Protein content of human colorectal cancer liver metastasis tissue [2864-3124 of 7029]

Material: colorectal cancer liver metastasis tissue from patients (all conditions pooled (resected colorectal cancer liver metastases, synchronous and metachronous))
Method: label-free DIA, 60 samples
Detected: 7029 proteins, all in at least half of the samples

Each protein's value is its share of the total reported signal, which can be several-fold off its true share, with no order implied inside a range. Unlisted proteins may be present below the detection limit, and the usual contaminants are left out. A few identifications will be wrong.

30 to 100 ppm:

| gene | protein |
| --- | --- |
| AAR2 | Protein AAR2 homolog |
| ABR | Active breakpoint cluster region-related protein |
| ABRAXAS2 | BRISC complex subunit Abraxas 2 |
| ACAD8 | Isobutyryl-CoA dehydrogenase, mitochondrial |
| ACBD5 | Acyl-CoA-binding domain-containing protein 5 |
| ACYP1 | Acylphosphatase-1 |
| AGO1 | Protein argonaute-1 |
| AIDA | Axin interactor, dorsalization-associated protein |
| AKAP12 | A-kinase anchor protein 12 |
| ANGPTL2/ANGPTL6 | Angiopoietin-related protein 2 |
| ANKH | Mineralization regulator ANKH |
| AOC1 | Diamine oxidase [copper-containing] |
| APP | Amyloid-beta precursor protein |
| APPL2 | DCC-interacting protein 13-beta |
| ARFGAP2 | ADP-ribosylation factor GTPase-activating protein 2 |
| ARHGEF2 | Rho guanine nucleotide exchange factor 2 |
| ARL2 | ADP-ribosylation factor-like protein 2 |
| ARMT1 | Damage-control phosphatase ARMT1 |
| ARRDC1 | Arrestin domain-containing protein 1 |
| ASMTL | Probable bifunctional dTTP/UTP pyrophosphatase/methyltransferase protein |
| ASNS | Asparagine synthetase [glutamine-hydrolyzing] |
| ATP6V1D | V-type proton ATPase subunit D |
| ATP6V1F | V-type proton ATPase subunit F |
| ATXN2L | Ataxin-2-like protein |
| AVL9 | Late secretory pathway protein AVL9 homolog |
| B3GNT3 | N-acetyllactosaminide beta-1,3-N-acetylglucosaminyltransferase 3 |
| BAG3 | BAG family molecular chaperone regulator 3 |
| BAZ1B | Tyrosine-protein kinase BAZ1B |
| BCAT1 | Branched-chain-amino-acid aminotransferase, cytosolic |
| BCKDK | Branched-chain alpha-ketoacid dehydrogenase kinase |
| BST2 | Bone marrow stromal antigen 2 |
| BTD | Biotinidase |
| CCDC71 | Coiled-coil domain-containing protein 71 |
| CD151 | CD151 antigen |
| CDK11B/CDK11A | Cyclin-dependent kinase 11B |
| CDK5 | Cyclin-dependent kinase 5 |
| CELF1 | CUGBP Elav-like family member 1 |
| CERS2 | Ceramide synthase 2 |
| CIB1 | Calcium and integrin-binding protein 1 |
| CLPB | Mitochondrial disaggregase |
| CLPX | ATP-dependent clpX-like chaperone, mitochondrial |
| CLRN3 | Clarin-3 |
| CLSTN3 | Calsyntenin-3 |
| CLUH | Clustered mitochondria protein homolog |
| COG4 | Conserved oligomeric Golgi complex subunit 4 |
| COQ5 | 2-methoxy-6-polyprenyl-1,4-benzoquinol methylase, mitochondrial |
| CPNE2 | Copine-2 |
| CUL1 | Cullin-1 |
| CUL2 | Cullin-2 |
| CUX1 | Protein CASP |
| CYP4F2 | Cytochrome P450 4F2 |
| DBT | Lipoamide acyltransferase component of branched-chain alpha-keto acid dehydrogenase complex, mitochondrial |
| DCAF7 | DDB1- and CUL4-associated factor 7 |
| DCTN4 | Dynactin subunit 4 |
| DHRS11 | Dehydrogenase/reductase SDR family member 11 |
| DIAPH2 | Protein diaphanous homolog 2 |
| DNAJC9 | DnaJ homolog subfamily C member 9 |
| DNASE2 | Deoxyribonuclease-2-alpha |
| DOCK7 | Dedicator of cytokinesis protein 7 |
| ECHDC3 | Enoyl-CoA hydratase domain-containing protein 3, mitochondrial |
| EHBP1L1 | EH domain-binding protein 1-like protein 1 |
| EIF2B4 | Translation initiation factor eIF2B subunit delta |
| EIPR1 | EARP and GARP complex-interacting protein 1 |
| EMC8 | ER membrane protein complex subunit 8 |
| ENAH | Protein enabled homolog |
| ENSA | Alpha-endosulfine |
| EPB42 | Protein 4.2 |
| EPS15L1 | Epidermal growth factor receptor substrate 15-like 1 |
| ERGIC3 | Endoplasmic reticulum-Golgi intermediate compartment protein 3 |
| ERI3 | ERI1 exoribonuclease 3 |
| ERLEC1 | Endoplasmic reticulum lectin 1 |
| EXOC2 | Exocyst complex component 2 |
| EXOC5 | Exocyst complex component 5 |
| EXOC8 | Exocyst complex component 8 |
| EXOSC8 | Exosome complex component RRP43 |
| FAT1 | Protocadherin Fat 1 |
| FOXA2 | Hepatocyte nuclear factor 3-beta |
| FUT3/FUT6/FUT5 | 3-galactosyl-N-acetylglucosaminide 4-alpha-L-fucosyltransferase FUT3 |
| GAK | Cyclin-G-associated kinase |
| GALNT3 | Polypeptide N-acetylgalactosaminyltransferase 3 |
| GALNT4 | Polypeptide N-acetylgalactosaminyltransferase 4 |
| GALT | Galactose-1-phosphate uridylyltransferase |
| GBF1 | Golgi-specific brefeldin A-resistance guanine nucleotide exchange factor 1 |
| GEMIN5 | Gem-associated protein 5 |
| GIT2 | ARF GTPase-activating protein GIT2 |
| GNB4 | Guanine nucleotide-binding protein subunit beta-4 |
| GOLT1B | Vesicle transport protein GOT1B |
| GRK2/GRK3 | Beta-adrenergic receptor kinase 1 |
| HBS1L | HBS1-like protein |
| HDGFL3 | Hepatoma-derived growth factor-related protein 3 |
| HKDC1 | Hexokinase HKDC1 |
| HLA-DQB1 | HLA class II histocompatibility antigen, DQ beta 1 chain |
| HMOX2 | Heme oxygenase 2 |
| IFT25 | Intraflagellar transport protein 25 homolog |
| IGFBP3 | Insulin-like growth factor-binding protein 3 |
| IGHV1-2 | Immunoglobulin heavy variable 1-2 |
| IGHV3-64D | Immunoglobulin heavy variable 3-64D |
| IGLV1-40 | Immunoglobulin lambda variable 1-40 |
| IGLV2-14 | Immunoglobulin lambda variable 2-14 |
| IGLV6-57 | Immunoglobulin lambda variable 6-57 |
| IRGQ | Immunity-related GTPase family Q protein |
| ITCH | E3 ubiquitin-protein ligase Itchy homolog |
| ITPR2 | Inositol 1,4,5-trisphosphate-gated calcium channel ITPR2 |
| KIAA1217 | Sickle tail protein homolog |
| KPNA2 | Importin subunit alpha-1 |
| KRR1 | KRR1 small subunit processome component homolog |
| LAMA3 | Laminin subunit alpha-3 |
| LCP2 | Lymphocyte cytosolic protein 2 |
| LGMN | Legumain |
| LMF2 | Lipase maturation factor 2 |
| LRCH4 | Leucine-rich repeat and calponin homology domain-containing protein 4 |
| LYPLA2 | Acyl-protein thioesterase 2 |
| MAIP1 | m-AAA protease-interacting protein 1, mitochondrial |
| MAP1LC3B/MAP1LC3B2/MAP1LC3A | Microtubule-associated protein 1 light chain 3 beta |
| MAP2K3 | Dual specificity mitogen-activated protein kinase kinase 3 |
| MAPRE2 | Microtubule-associated protein RP/EB family member 2 |
| MEMO1 | Protein MEMO1 |
| MGLL | Monoglyceride lipase |
| MMP8 | Neutrophil collagenase |
| MMS19 | MMS19 nucleotide excision repair protein homolog |
| MOCS3 | Adenylyltransferase and sulfurtransferase MOCS3 |
| MPC1 | Mitochondrial pyruvate carrier 1 |
| MPDU1 | Mannose-P-dolichol utilization defect 1 protein |
| MPRIP | Myosin phosphatase Rho-interacting protein |
| MRPL17 | Large ribosomal subunit protein bL17m |
| MRPL48 | Large ribosomal subunit protein mL48 |
| MRPL55 | Large ribosomal subunit protein mL55 |
| MRPS2 | Small ribosomal subunit protein uS2m |
| MRPS31 | Small ribosomal subunit protein mS31 |
| MRPS5 | Small ribosomal subunit protein uS5m |
| MT-CYB | Cytochrome b |
| MTIF2 | Translation initiation factor IF-2, mitochondrial |
| MTX2 | Metaxin-2 |
| MUC12 | Mucin-12 |
| MXRA5 | Matrix-remodeling-associated protein 5 |
| NAA10/NAA11 | N-alpha-acetyltransferase 10 |
| NARS2 | Asparaginyl-tRNA synthetase |
| NAXD | ATP-dependent (S)-NAD(P)H-hydrate dehydratase |
| NCOA5 | Nuclear receptor coactivator 5 |
| NDRG3 | Protein NDRG3 |
| NDUFA3 | NADH dehydrogenase [ubiquinone] 1 alpha subcomplex subunit 3 |
| NDUFB1 | NADH dehydrogenase [ubiquinone] 1 beta subcomplex subunit 1 |
| NEU1 | Sialidase-1 |
| NFIC | Nuclear factor 1 C-type |
| NIFK | MKI67 FHA domain-interacting nucleolar phosphoprotein |
| NOC2L | Nucleolar complex protein 2 homolog |
| NOC3L | Nucleolar complex protein 3 homolog |
| NOL8 | Nucleolar protein 8 |
| NRP2 | Neuropilin-2 |
| NUDT16 | U8 snoRNA-decapping enzyme |
| NUP43 | Nucleoporin Nup43 |
| OGA | Protein O-GlcNAcase |
| P3H1 | Prolyl 3-hydroxylase 1 |
| PAK1IP1 | p21-activated protein kinase-interacting protein 1 |
| PARD6G/PARD6B | Partitioning defective 6 homolog gamma |
| PCBD2 | Pterin-4-alpha-carbinolamine dehydratase 2 |
| PCTP | Phosphatidylcholine transfer protein |
| PDE6D | Retinal rod rhodopsin-sensitive cGMP 3',5'-cyclic phosphodiesterase subunit delta |
| PDF | Peptide deformylase, mitochondrial |
| PDLIM2 | PDZ and LIM domain protein 2 |
| PECAM1 | Platelet endothelial cell adhesion molecule |
| PECR | Peroxisomal trans-2-enoyl-CoA reductase |
| PELP1 | Proline-, glutamic acid- and leucine-rich protein 1 |
| PFAS | Phosphoribosylformylglycinamidine synthase |
| PGLYRP1 | Peptidoglycan recognition protein 1 |
| PGM2L1 | Glucose 1,6-bisphosphate synthase |
| PHPT1 | 14 kDa phosphohistidine phosphatase |
| PHYH | Phytanoyl-CoA dioxygenase, peroxisomal |
| PIGU | GPI-anchor transamidase component PIGU |
| PIP4K2C | Phosphatidylinositol 5-phosphate 4-kinase type-2 gamma |
| PIPOX | Peroxisomal sarcosine oxidase |
| PITPNA | Phosphatidylinositol transfer protein alpha isoform |
| PKP4 | Plakophilin-4 |
| PLCB3 | 1-phosphatidylinositol 4,5-bisphosphate phosphodiesterase beta-3 |
| PLEKHO2 | Pleckstrin homology domain-containing family O member 2 |
| PODN | Podocan |
| POLR1C | DNA-directed RNA polymerases I and III subunit RPAC1 |
| POLR2A | DNA-directed RNA polymerase II subunit RPB1 |
| POLR2C | DNA-directed RNA polymerase II subunit RPB3 |
| PPM1B | Protein phosphatase 1B |
| PPP3R1 | Calcineurin subunit B type 1 |
| PRCP | Lysosomal Pro-X carboxypeptidase |
| PRPF3 | U4/U6 small nuclear ribonucleoprotein Prp3 |
| PRUNE1 | Exopolyphosphatase PRUNE1 |
| PSEN1 | Presenilin-1 |
| PSMD10 | 26S proteasome non-ATPase regulatory subunit 10 |
| PTER | N-acetyltaurine hydrolase |
| PUM3 | Pumilio homolog 3 |
| PURB | Transcriptional regulator protein Pur-beta |
| PUS7 | Pseudouridylate synthase 7 homolog |
| PYGM | Glycogen phosphorylase, muscle form |
| RAB23 | Ras-related protein Rab-23 |
| RABIF | Guanine nucleotide exchange factor MSS4 |
| RABL6 | Rab-like protein 6 |
| RANBP3 | Ran-binding protein 3 |
| RAP1GDS1 | Rap1 GTPase-GDP dissociation stimulator 1 |
| RBM10/RBM5 | RNA-binding protein 10 |
| RBM17 | Splicing factor 45 |
| RFC2 | Replication factor C subunit 2 |
| RHOT1 | Mitochondrial Rho GTPase 1 |
| RNMT | mRNA cap guanine-N(7) methyltransferase |
| RRAGC | Ras-related GTP-binding protein C |
| RRP9 | U3 small nucleolar RNA-interacting protein 2 |
| RRS1 | Ribosome biogenesis regulatory protein homolog |
| S100A16 | Protein S100-A16 |
| SCLY | Selenocysteine lyase |
| SCYL1 | N-terminal kinase-like protein |
| SDHC | Succinate dehydrogenase cytochrome b560 subunit, mitochondrial |
| SEC24B | Protein transport protein Sec24B |
| SELENOF | Selenoprotein F |
| SELENOT | Thioredoxin reductase-like selenoprotein T |
| SEPTIN10 | Septin-10 |
| SH3BGRL2 | SH3 domain-binding glutamic acid-rich-like protein 2 |
| SH3GLB1 | Endophilin-B1 |
| SH3PXD2B | SH3 and PX domain-containing protein 2B |
| SHPK | Sedoheptulokinase |
| SKIC2 | Superkiller complex protein 2 |
| SLC44A1 | Choline transporter-like protein 1 |
| SMAD2 | Mothers against decapentaplegic homolog 2 |
| SMAP2 | Stromal membrane-associated protein 2 |
| SMIM20 | Small integral membrane protein 20 |
| SNRPF | Small nuclear ribonucleoprotein F |
| SNX17 | Sorting nexin-17 |
| SPTB | Spectrin beta chain, erythrocytic |
| STAM | Signal transducing adapter molecule 1 |
| STUB1 | E3 ubiquitin-protein ligase CHIP |
| SULT1A3/SULT1A4 | Sulfotransferase 1A3 |
| SUPT5H | Transcription elongation factor SPT5 |
| SVIL | Supervillin |
| TACO1 | Translational activator of cytochrome c oxidase 1 |
| TAF2 | Transcription initiation factor TFIID subunit 2 |
| TATDN1 | Deoxyribonuclease TATDN1 |
| TBC1D15 | TBC1 domain family member 15 |
| TBC1D2B | TBC1 domain family member 2B |
| TIMM23/TIMM23B | Mitochondrial import inner membrane translocase subunit Tim23 |
| TMEM192 | Transmembrane protein 192 |
| TMEM214 | Transmembrane protein 214 |
| TMLHE | Trimethyllysine dioxygenase, mitochondrial |
| TOR1A | Torsin-1A |
| TP53BP1 | TP53-binding protein 1 |
| TRAPPC3 | Trafficking protein particle complex subunit 3 |
| TRAPPC4 | Trafficking protein particle complex subunit 4 |
| TRAPPC5 | Trafficking protein particle complex subunit 5 |
| TRIOBP | TRIO and F-actin-binding protein |
| TRNT1 | CCA tRNA nucleotidyltransferase 1, mitochondrial |
| TTC1 | Tetratricopeptide repeat protein 1 |
| UBA7 | Ubiquitin-like modifier-activating enzyme 7 |
| UBE2A | Ubiquitin-conjugating enzyme E2 A |
| UBE2D4/UBE2D1 | Ubiquitin-conjugating enzyme E2 D4 |
| UBE2R2/CDC34 | Ubiquitin-conjugating enzyme E2 R2 |
| UQCC2 | Ubiquinol-cytochrome c reductase complex assembly factor 2 |
| USP10 | Ubiquitin carboxyl-terminal hydrolase 10 |
| USP15 | Ubiquitin carboxyl-terminal hydrolase 15 |
| VPS11 | Vacuolar protein sorting-associated protein 11 homolog |
| VPS26B | Vacuolar protein sorting-associated protein 26B |
| VPS35L | VPS35 endosomal protein-sorting factor-like |
| VWA5A | von Willebrand factor A domain-containing protein 5A |
| WBP11 | WW domain-binding protein 11 |
| WDR18 | WD repeat-containing protein 18 |
| WDR43 | WD repeat-containing protein 43 |
| YME1L1 | ATP-dependent zinc metalloprotease YME1L1 |